## Phosphoproteome of mouse embryonic stem cells 24 hours after 0.1 Gy X-rays

Mouse IB10 embryonic stem cells received a low dose (0.1 Gy) of X-rays and were lysed 24 hours later. Irradiated and unirradiated cells were distinguished by SILAC labelling and combined before phosphopeptide enrichment, so each site is compared directly with unirradiated cells.

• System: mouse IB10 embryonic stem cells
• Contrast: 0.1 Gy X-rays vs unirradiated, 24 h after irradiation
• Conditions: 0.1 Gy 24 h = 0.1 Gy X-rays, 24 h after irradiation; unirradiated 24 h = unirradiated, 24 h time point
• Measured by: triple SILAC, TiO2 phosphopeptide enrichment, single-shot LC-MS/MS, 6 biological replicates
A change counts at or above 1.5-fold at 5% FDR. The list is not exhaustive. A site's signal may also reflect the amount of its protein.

Of 9629 phosphorylation sites tested, 95 were higher and 64 lower in “0.1 Gy 24 h” than in “unirradiated 24 h”.

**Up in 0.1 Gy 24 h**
Tcof1 S1113 (Treacle protein) [UID33427]: 6.5-fold, 2/2 agree; Brca1 T503 (Breast cancer type 1 susceptibility protein homolog) [UID131004]: 6-fold, 2/2 agree; Tpx2 S110 (Targeting protein for Xklp2) [UID7130]: 4.4-fold, 3/3 agree; Pdcd4 S76 (Programmed cell death protein 4) [UID44475]: 4.3-fold, 2/2 agree; Asf1a S183 (Histone chaperone ASF1A) [UID153492]: 4.2-fold, 3/3 agree; Kdm3b S557 (Lysine-specific demethylase 3B) [UID85424]: 4-fold, 6/6 agree; Asf1a S175 (Histone chaperone ASF1A) [UID82776]: 3.6-fold, 6/6 agree; C2cd5 S293 (C2 domain-containing protein 5) [UID86816]: 3.6-fold, 3/3 agree; Ubp1 S51 (Upstream-binding protein 1) [UID121789]: 3.2-fold, 6/6 agree; Sympk S494 (Symplekin) [UID29411]: 3.1-fold, 3/3 agree; Asf1a S166 (Histone chaperone ASF1A) [UID82774]: 3.1-fold, 6/6 agree; Clspn S740 (Claspin) [UID89607]: 2.8-fold, 5/5 agree; Tmem63b S113 (CSC1-like protein 2) [UID161978]: 2.8-fold, 4/4 agree; Arid1a S605 (AT-rich interactive domain-containing protein 1A) [UID11814]: 2.7-fold, 6/6 agree; Braf S391 [UID86310]: 2.7-fold, 4/4 agree; Bod1l S637 [UID86219]: 2.7-fold, 4/4 agree.
Phf3 S656 [UID84647]: 2.6-fold, 5/5 agree; Lmo7 S205 [UID24057]: 2.6-fold, 3/3 agree; Bod1l S632 [UID86217]: 2.5-fold, 4/4 agree; Tlk2 S73 (Serine/threonine-protein kinase tousled-like 2) [UID13261]: 2.5-fold, 5/5 agree; Znf106 S1410 (Zinc finger protein 106) [UID41701]: 2.5-fold, 4/4 agree; Clspn S742 (Claspin) [UID89609]: 2.5-fold, 5/5 agree; Dhx29 S27 (ATP-dependent RNA helicase Dhx29) [UID21797]: 2.5-fold, 5/5 agree; Tmem63b S115 (CSC1-like protein 2) [UID161980]: 2.4-fold, 6/6 agree; Tmem63b S111 (CSC1-like protein 2) [UID161977]: 2.4-fold, 6/6 agree; Cabin1 S1442 [UID86869]: 2.3-fold, 4/4 agree; Cabin1 S1439 [UID86868]: 2.3-fold, 4/4 agree; Kif4 S802 (Chromosome-associated kinesin KIF4) [UID36105]: 2.3-fold, 3/3 agree; Ahnak S136 [UID9958]: 2.3-fold, 5/6 agree; Sipa1l1 S1533 (Signal-induced proliferation-associated 1-like protein 1) [UID123107]: 2.3-fold, 4/4 agree; Srrm1 S412 (Serine/arginine repetitive matrix protein 1) [UID23206]: 2.3-fold, 4/4 agree; Ehmt1 S481 (Histone-lysine N-methyltransferase EHMT1) [UID72776]: 2.3-fold, 4/4 agree.
Kmt2b S934 (Histone-lysine N-methyltransferase) [UID100082]: 2.3-fold, 4/4 agree; Rnf138 S137 (E3 ubiquitin-protein ligase RNF138) [UID54816]: 2.2-fold, 4/4 agree; Rell1 S162 (RELT-like protein 1) [UID124029]: 2.2-fold, 6/6 agree; Rell1 S158 (RELT-like protein 1) [UID124028]: 2.2-fold, 6/6 agree; Zc3h11a S740 (Zinc finger CCCH domain-containing protein 11A) [UID120212]: 2.2-fold, 6/6 agree; Zc3h11a S289 (Zinc finger CCCH domain-containing protein 11A) [UID49495]: 2.2-fold, 4/4 agree; Arid3a T132 (AT-rich interactive domain-containing protein 3A) [UID130189]: 2.2-fold, 6/6 agree; Dbr1 S489 (Lariat debranching enzyme) [UID91934]: 2.2-fold, 5/5 agree; Atf2 T53 (Cyclic AMP-dependent transcription factor ATF-2) [UID130276]: 2.1-fold, 6/6 agree; Atf2 T51 (Cyclic AMP-dependent transcription factor ATF-2) [UID130275]: 2.1-fold, 6/6 agree; Znf106 S1476 (Zinc finger protein 106) [UID41698]: 2.1-fold, 4/4 agree; Ube4b S31 (Ubiquitin conjugation factor E4 B) [UID55848]: 2.1-fold, 6/6 agree; Ncapd2 S1320 (Condensin complex subunit 1) [UID73700]: 2-fold, 5/6 agree; Cttnbp2nl S562 (CTTNBP2 N-terminal-like protein) [UID90476]: 2-fold, 6/6 agree; Pdcd11 S1468 (Protein RRP5 homolog) [UID44464]: 2-fold, 6/6 agree; Ptma T8 (Prothymosin alpha) [UID127624]: 2-fold, 6/6 agree.
Rhbdf2 S293 (Inactive rhomboid protein 2) [UID192245]: 2-fold, 6/6 agree; Zfp57 T386 (Zinc finger protein 57) [UID68757]: 2-fold, 6/6 agree; Dbr1 S491 (Lariat debranching enzyme) [UID91935]: 1.9-fold, 5/5 agree; Rbmxl1 S349 (RNA binding motif protein, X-linked-like-1) [UID53974]: 1.9-fold, 5/5 agree; Ticrr S830 (Treslin) [UID51620]: 1.9-fold, 5/5 agree; Hdgfrp2 S417 (Hepatoma-derived growth factor-related protein 2) [UID33809]: 1.9-fold, 5/5 agree; Rif1 S1387 (Telomere-associated protein RIF1) [UID49920]: 1.9-fold, 6/6 agree; Arfgef2 S355 (Brefeldin A-inhibited guanine nucleotide-exchange protein 2) [UID76196]: 1.9-fold, 5/5 agree; Matr3 S206 (Matrin-3) [UID37898]: 1.9-fold, 4/4 agree; Ptma S9 (Prothymosin alpha) [UID71434]: 1.9-fold, 6/6 agree; Rps6ka4 S347 (Ribosomal protein S6 kinase alpha-4) [UID127290]: 1.9-fold, 4/4 agree; Dusp27 S429 (Inactive dual specificity phosphatase 27) [UID93458]: 1.9-fold, 6/6 agree; Pds5a S1194 (Sister chromatid cohesion protein PDS5 homolog A) [UID26776]: 1.9-fold, 4/4 agree; Ubxn7 S288 (UBX domain-containing protein 7) [UID31932]: 1.8-fold, 6/6 agree; Kmt2a S2194 (Histone-lysine N-methyltransferase 2A) [UID106971]: 1.8-fold, 5/5 agree; Yes1 S30 (Tyrosine-protein kinase Yes) [UID117418]: 1.8-fold, 5/5 agree.
Znf609 S467 (Zinc finger protein 609) [UID52272]: 1.8-fold, 6/6 agree; Clcc1 S429 (Chloride channel CLIC-like protein 1) [UID76981]: 1.8-fold, 6/6 agree; Foxk1 T408 (Forkhead box protein K1) [UID134466]: 1.8-fold, 5/5 agree; Hmgxb4 S485 [UID104928]: 1.8-fold, 5/5 agree; Ppp1r14a S134 (Protein phosphatase 1 regulatory subunit 14A) [UID116536]: 1.8-fold, 5/5 agree; Morc3 S563 [UID28758]: 1.7-fold, 6/6 agree; Scrib S1284 (Protein scribble homolog) [UID121347]: 1.7-fold, 6/6 agree; Rragc S2 (Ras-related GTP-binding protein C) [UID125237]: 1.7-fold, 6/6 agree; Dgcr14 S395 (Protein DGCR14) [UID92464]: 1.7-fold, 6/6 agree; Map7 T322 (Ensconsin) [UID132083]: 1.7-fold, 5/5 agree; Rps6ka1 S352 (Ribosomal protein S6 kinase) [UID42255]: 1.7-fold, 5/5 agree; Ulk1 S614 (Serine/threonine-protein kinase ULK1) [UID73608]: 1.7-fold, 6/6 agree; Akt1s1 T247 (Proline-rich AKT1 substrate 1) [UID59137]: 1.7-fold, 6/6 agree; Rhbdf2 S298 (Inactive rhomboid protein 2) [UID121533]: 1.7-fold, 6/6 agree; Rnf20 S138 (E3 ubiquitin-protein ligase BRE1A) [UID47866]: 1.7-fold, 6/6 agree; Slc9a1 S707 (Sodium/hydrogen exchanger 1) [UID48514]: 1.7-fold, 6/6 agree.
Epb41l3 S451 (Band 4.1-like protein 3) [UID98319]: 1.7-fold, 6/6 agree; UID39550 S563 (Uncharacterized protein C17orf85 homolog): 1.7-fold, 6/6 agree; Plekhm1 S433 (Pleckstrin homology domain-containing family M member 1) [UID116232]: 1.7-fold, 6/6 agree; Igsf9 S809 (Protein turtle homolog A) [UID105534]: 1.7-fold, 5/5 agree; Plekhm1 S436 (Pleckstrin homology domain-containing family M member 1) [UID116233]: 1.7-fold, 6/6 agree; Plekhm1 S466 (Pleckstrin homology domain-containing family M member 1) [UID45522]: 1.7-fold, 6/6 agree; Zc3hc1 S364 (Nuclear-interacting partner of ALK) [UID33378]: 1.6-fold, 6/6 agree; Fam122a S267 (Protein FAM122A) [UID100289]: 1.6-fold, 5/5 agree; Arhgef7 S7 (Rho guanine nucleotide exchange factor 7) [UID3321]: 1.6-fold, 6/6 agree; Eef2k S70 (Eukaryotic elongation factor 2 kinase) [UID97640]: 1.6-fold, 6/6 agree; Sqstm1 S368 (Sequestosome-1) [UID119805]: 1.6-fold, 6/6 agree; Srsf10 S106 (Serine/arginine-rich splicing factor 10) [UID47027]: 1.6-fold, 6/6 agree; Dpf2 S142 (Zinc finger protein ubi-d4) [UID22488]: 1.6-fold, 6/6 agree; Eif4g1 S1182 (Eukaryotic translation initiation factor 4 gamma 1) [UID23394]: 1.5-fold, 6/6 agree; Xpo4 S521 (Exportin-4) [UID3917]: 1.5-fold, 6/6 agree.

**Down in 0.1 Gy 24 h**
Fam149a S59 [UID169972]: 11-fold, 6/6 agree; Prickle1 S101 (Prickle-like protein 1) [UID45987]: 9.3-fold, 5/5 agree; Plec S4472 (Plectin) [UID116081]: 6.7-fold, 4/4 agree; Clk1 T51 (Dual specificity protein kinase CLK1) [UID131767]: 6.7-fold, 2/2 agree; Egfr S697 (Epidermal growth factor receptor) [UID26977]: 5.8-fold, 2/2 agree; Clk1 S54 (Dual specificity protein kinase CLK1) [UID89530]: 5.7-fold, 3/3 agree; Camk2d S315 (Calcium/calmodulin-dependent protein kinase type II subunit delta) [UID72701]: 3.5-fold, 6/6 agree; Tpd52 S198 (Tumor protein D52) [UID20815]: 3.4-fold, 6/6 agree; Gm21818 S105 [UID32532]: 3.3-fold, 4/4 agree; Fam160a2 S543 (FTS and Hook-interacting protein) [UID75288]: 2.9-fold, 3/3 agree; Myo18a S740 (Unconventional myosin-XVIIIa) [UID39213]: 2.9-fold, 3/3 agree; Fip1l1 T481 (Pre-mRNA 3'-end-processing factor FIP1) [UID134434]: 2.8-fold, 4/4 agree; Dbnl S274 (Drebrin-like protein) [UID21202]: 2.7-fold, 6/6 agree; Ksr1 T260 (Kinase suppressor of Ras 1) [UID135806]: 2.7-fold, 5/5 agree; Ksr1 T256 (Kinase suppressor of Ras 1) [UID135804]: 2.7-fold, 5/5 agree; Smtnl2 S131 (Smoothelin-like protein 2) [UID53075]: 2.6-fold, 6/6 agree; Mast2 S1193 (Microtubule-associated serine/threonine-protein kinase 2) [UID13251]: 2.5-fold, 3/3 agree; Cpsf7 T203 (Cleavage and polyadenylation specificity factor subunit 7) [UID61172]: 2.4-fold, 3/3 agree; Larp4 S396 (La-related protein 4) [UID31573]: 2.4-fold, 5/5 agree; Fgd1 S116 (FYVE, RhoGEF and PH domain-containing protein 1) [UID30311]: 2.4-fold, 6/6 agree; Tbc1d1 T739 (TBC1 domain family member 1) [UID67871]: 2.4-fold, 3/3 agree; Tanc1 S64 (Protein TANC1) [UID96659]: 2.3-fold, 6/6 agree; Tanc1 S60 (Protein TANC1) [UID96657]: 2.3-fold, 6/6 agree; Mapk6 T678 (Mitogen-activated protein kinase 6) [UID136135]: 2.2-fold, 4/4 agree.
Mapk6 S687 (Mitogen-activated protein kinase 6) [UID108365]: 2.2-fold, 5/5 agree; Prrc2a S1090 (Protein PRRC2A) [UID101766]: 2.1-fold, 6/6 agree; Taf1 S1799 (Transcription initiation factor TFIID subunit 1) [UID121454]: 2.1-fold, 3/3 agree; Taf1 S1802 (Transcription initiation factor TFIID subunit 1) [UID121455]: 2.1-fold, 3/3 agree; Tpd52l2 S180 (Tumor protein D54) [UID7784]: 2.1-fold, 6/6 agree; Fam160a2 S524 (FTS and Hook-interacting protein) [UID4568]: 2.1-fold, 6/6 agree; Rasal2 S986 [UID20038]: 2.1-fold, 3/3 agree; Inpp5f S946 (Phosphatidylinositide phosphatase SAC2) [UID105720]: 2.1-fold, 5/5 agree; Tpd52l2 S5 (Tumor protein D54) [UID7775]: 2.1-fold, 5/5 agree; Eef2 T57 (Elongation factor 2) [UID62929]: 2-fold, 6/6 agree; F11r S285 (Junctional adhesion molecule A) [UID98961]: 2-fold, 6/6 agree; Foxk2 S415 (Forkhead box protein K2) [UID101362]: 2-fold, 6/6 agree; F11r S288 (Junctional adhesion molecule A) [UID98962]: 2-fold, 6/6 agree; Ubn2 S236 (Ubinuclein-2) [UID50801]: 1.9-fold, 5/5 agree; Ankhd1 S1668 [UID10598]: 1.9-fold, 4/4 agree; Dock7 S898 (Dedicator of cytokinesis protein 7) [UID76671]: 1.8-fold, 5/5 agree; Mark2 S390 (Serine/threonine-protein kinase MARK2) [UID26429]: 1.8-fold, 5/5 agree; Abl2 S822 (Non-specific protein-tyrosine kinase) [UID79725]: 1.8-fold, 5/5 agree; Pnisr S726 (Arginine/serine-rich protein PNISR) [UID6819]: 1.8-fold, 6/6 agree; Enah S125 (Protein enabled homolog) [UID1480]: 1.8-fold, 5/5 agree; Nop56 T545 (Nucleolar protein 56) [UID136749]: 1.7-fold, 6/6 agree; U2surp S67 (U2 snRNP-associated SURP motif-containing protein) [UID49371]: 1.7-fold, 6/6 agree; Mybbp1a T1256 (Myb-binding protein 1A) [UID136472]: 1.7-fold, 6/6 agree; Uhrf1bp1 S1098 [UID84533]: 1.7-fold, 6/6 agree.
Uhrf1bp1 S1095 [UID84532]: 1.7-fold, 6/6 agree; Gtf3c2 S163 (General transcription factor 3C polypeptide 2) [UID20887]: 1.7-fold, 5/5 agree; Akap10 S52 (A-kinase anchor protein 10, mitochondrial) [UID10087]: 1.7-fold, 5/5 agree; Prrc2c S1217 (Protein PRRC2C) [UID71917]: 1.6-fold, 6/6 agree; Marcksl1 S101 (MARCKS-related protein) [UID108467]: 1.6-fold, 6/6 agree; Mki67 S2934 [UID23515]: 1.6-fold, 6/6 agree; Ampd2 S113 (AMP deaminase 2) [UID6220]: 1.6-fold, 6/6 agree; Dock7 S1422 (Dedicator of cytokinesis protein 7) [UID5943]: 1.6-fold, 6/6 agree; Tlk2 S110 (Serine/threonine-protein kinase tousled-like 2) [UID13278]: 1.6-fold, 5/5 agree; Tlk2 S111 (Serine/threonine-protein kinase tousled-like 2) [UID13279]: 1.6-fold, 5/5 agree; Gtf2f1 S385 (General transcription factor IIF subunit 1) [UID103862]: 1.6-fold, 6/6 agree; Srrm1 S10 (Serine/arginine repetitive matrix protein 1) [UID23201]: 1.6-fold, 5/5 agree; Zfc3h1 S956 [UID84792]: 1.6-fold, 6/6 agree; Hist1h1e T18 (Histone H1.4) [UID64544]: 1.5-fold, 6/6 agree; Zwint S216 (ZW10 interactor) [UID54849]: 1.5-fold, 6/6 agree; Map2 S1783 (Microtubule-associated protein 2) [UID37389]: 1.5-fold, 6/6 agree.

A day after the low dose, three sites on the histone chaperone ASF1A (S166, S175, S183) gain phosphorylation, as do the checkpoint mediator Claspin (S740/S742) and BRCA1 T503. The splicing kinase CLK1 loses phosphorylation at T51 and S54. Cell-cycle redistribution at this late time may contribute to some of the changes.